Title: FRZB – Secreted frizzled-related protein 3 in Homo sapiens

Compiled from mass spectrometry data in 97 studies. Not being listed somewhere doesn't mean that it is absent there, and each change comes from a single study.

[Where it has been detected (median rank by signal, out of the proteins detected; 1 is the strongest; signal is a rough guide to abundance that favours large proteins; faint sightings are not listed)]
NP/inner annulus fibrosus; #99 of 990 (1 study)
lens capsule; #84 of 680 (2 studies, 55 to 110)
inner limiting membrane; #92 of 670 (1 study)
nucleus pulposus; #100 of 830 (1 study)
retinal pigment epithelium; #320 of 7100 (1 study)
inner annulus fibrosus; #120 of 970 (1 study)
articular cartilage; #100 of 630 (3 studies, 39 to 210)
vitreous humor; #120 of 600 (4 studies, 80 to 180)
aqueous humor; #140 of 740 (6 studies, 57 to 200)
epiretinal membrane; #180 of 1200 (1 study)
outer annulus fibrosus; #210 of 1500 (1 study)
intervertebral disc; #210 of 1400 (1 study)
thoracic aorta; #570 of 6800 (1 study)
infrarenal aorta; #340 of 2300 (1 study)
cartilage; #240 of 620 (1 study)
carotid atherosclerotic plaque; #570 of 3000 (2 studies, 240 to 910)
amniotic fluid; #480 of 1800 (1 study)
cerebrospinal fluid; #360 of 920 (17 studies, middle half 330 to 400)
anterior lens capsule; #880 of 5500 (1 study)
choroid plexus organoids; #1100 of 6300 (1 study)
mitral valve; #650 of 1900 (2 studies, 290 to 1000)
follicular fluid; #500 of 980 (1 study)
aortic valve; #1100 of 3800 (1 study)
urine; #710 of 1500 (3 studies, 580 to 1200)
femoral artery; #1300 of 3600 (1 study)
meninges; #1200 of 2800 (2 studies, 1000 to 1300)
iris; #1200 of 2800 (1 study)
temporal lobe; #1800 of 3800 (1 study)
nasal mucosa; #2100 of 4000 (1 study)
lentoid bodies; #3500 of 8700 (1 study)
midbrain organoids; #3000 of 6300 (1 study)
pancreatic tumor; #3700 of 8200 (2 studies, 3400 to 4000)
iPSC-derived cardiomyocytes; #3400 of 6500 (1 study)
skin; #3200 of 5200 (1 study)
cerebral organoids; #3900 of 7500 (3 studies, 460 to 5300)
iPSC-derived retinal pigment epithelium; #3900 of 7600 (1 study)
colon goblet cells; #4000 of 6800 (1 study)
breast; #4100 of 7300 (1 study)
medulloblastoma; #4400 of 8200 (1 study)
articular chondrocytes; #4100 of 7200 (1 study)
medulloblastoma tumor; #4500 of 8300 (1 study)
hESC-derived organoids; #4200 of 7200 (1 study)
ovarian tumor; #4900 of 8900 (1 study)
exocrine pancreas parenchyma; #4000 of 5900 (1 study)
pancreatic neuroendocrine neoplasm; #4900 of 7000 (1 study)
colorectal tumor; #6300 of 10000 (1 study)
embryoid bodies; #6200 of 9000 (1 study)

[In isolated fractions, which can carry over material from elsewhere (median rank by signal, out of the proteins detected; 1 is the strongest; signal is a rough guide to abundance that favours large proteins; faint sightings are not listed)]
aorta, heparin cation exchange peak; #74 of 1900 (1 study)
articular cartilage explants, culture medium; #75 of 460 (1 study)
cerebral organoids, extracellular vesicles; #130 of 1300 (1 study)
vitreous humor, depleted of abundant proteins; #60 of 210 (1 study)
NB-19 cells, culture medium; #120 of 750 (1 study)
Kelly cells, culture medium; #120 of 690 (1 study)
aorta, anion exchange late peak; #200 of 1700 (1 study)
iPSC-derived cardiomyocytes, culture medium; #260 of 1500 (1 study)
cerebrospinal fluid, bead-enriched fraction; #230 of 880 (1 study)
aorta, whole extract; #280 of 1200 (1 study)
cerebrospinal fluid, extracellular vesicles; #320 of 1300 (1 study)
iPSC-derived astrocytes, culture medium; #520 of 3100 (1 study)
blood plasma, depleted of abundant proteins; #470 of 2200 (1 study)
brain microvessels, microvessels; #430 of 1600 (1 study)
retinal pigment epithelium, mitochondria-enriched fraction; #1100 of 4100 (1 study)

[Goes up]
embryoid bodies differentiated from human H9 embryonic stem cells vs human H9 embryonic stem cells | embryoid body differentiation vs undifferentiated stem cells | 2-fold (n=3)
frontal cortex tissue homogenates from human donors | cerebral amyloid angiopathy vs non-demented controls (Braak 0-3) | 1.7-fold (n=5)
conditioned medium of patient-derived human glioblastoma cell lines MGG4, MGG6 and MGG8 | differentiated glioma cells vs glioma stem-like cells | 25-fold (n=3)
left ventricular myocardium of adult women | non-peripartum cardiomyopathy vs healthy donors | 2.3-fold (n=4)
induced hepatocytes differentiated from human iPSCs in culture vs human induced pluripotent stem cells | induced hepatocytes vs iPSCs, both control | quantified only in iHep control (n=5)
human hiPSC-derived Ngn2-induced neurons vs human hiPSCs | Ngn2-induced neurons (18 days) vs hiPSCs | 14-fold (n=2)
human Ff-I01 iPSCs differentiated into hepatocyte-like cells in 2D culture | day 4 of differentiation vs day 0 iPSCs | 2.1-fold (n=2)
human Ff-I01 iPSCs differentiated into hepatocyte-like cells in 2D culture | day 7 of differentiation vs day 0 iPSCs | 5.9-fold (n=3)
human Ff-I01 iPSCs differentiated into hepatocyte-like cells in 2D culture | day 9 of differentiation vs day 0 iPSCs | 13-fold (n=3)
human Ff-I01 iPSCs differentiated into hepatocyte-like cells in 2D culture | day 11 of differentiation vs day 0 iPSCs | 7.6-fold (n=3); this study has 3 more such comparisons
human TC-32 Ewing sarcoma cells with doxycycline-inducible EWSR1-FLI1 shRNA | doxycycline-induced EWSR1-FLI1 knockdown vs untreated | 1.7-fold (n=3)
human U251 glioblastoma cells | 10 µM L41 (72 h) vs untreated | 3.1-fold (n=3)

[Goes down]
adrenal gland tissue from children | adrenocortical tumour vs normal adrenal tissue | 2-fold (n=32)
albumin-depleted amniotic fluid from pregnant women | about 31-33 weeks vs about 20 weeks of gestation | 1.4-fold (n=7)
albumin-depleted amniotic fluid from pregnant women | about 31-33 weeks vs about 26 weeks of gestation | 1.6-fold (n=7)
amniotic fluid supernatant from human fetal pregnancies | myelomeningocele vs healthy fetuses | 1.9-fold (n=18)
surgically resected breast tissue from patients with triple-negative breast cancer | triple-negative breast tumor vs matched adjacent non-tumor tissue | 1.5-fold (n=9)
embryoid bodies differentiated from human HS980 embryonic stem cells vs human HS980 embryonic stem cells | embryoid body differentiation vs undifferentiated stem cells | 1.8-fold (n=3)
infrarenal abdominal aorta tissue from human adults | aneurysm tissue without thrombus vs control aorta | 28-fold (n=5)
small extracellular vesicles from the supernatant of human iPSC-derived astrocytes | TNFα and IL-1β stimulation (7 days) vs unstimulated | quantified only in resting D7 (n=5)
human induced pluripotent stem cell-derived retinal pigment epithelium monolayers | 12 h after enzymatic dissociation vs undissociated monolayer | 3-fold (n=3)
human induced pluripotent stem cell-derived retinal pigment epithelium monolayers | 48 h after enzymatic dissociation vs undissociated monolayer | 3.2-fold (n=3)
vitreous humor of patients undergoing vitrectomy, depleted of abundant proteins | proliferative diabetic retinopathy vs idiopathic epiretinal membrane | 2.2-fold (n=4)
vitreous humor of patients undergoing vitrectomy, depleted of abundant proteins | proliferative diabetic retinopathy vs age-related macular degeneration | 2.2-fold (n=3)

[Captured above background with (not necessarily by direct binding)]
human cerebrospinal fluid peptides in the flow-through of mixed-mode anion exchange glycopeptide enrichment | nanoparticle set A enrichment vs no nanoparticles | 11-fold (n=2)
human cerebrospinal fluid peptides in the flow-through of mixed-mode anion exchange glycopeptide enrichment | nanoparticle set B enrichment vs no nanoparticles | 4-fold (n=2)

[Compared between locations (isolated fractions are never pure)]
cortical brain tissue of healthy adult humans | isolated cerebral vessels vs bulk cortical tissue | 4.6-fold higher (n=4)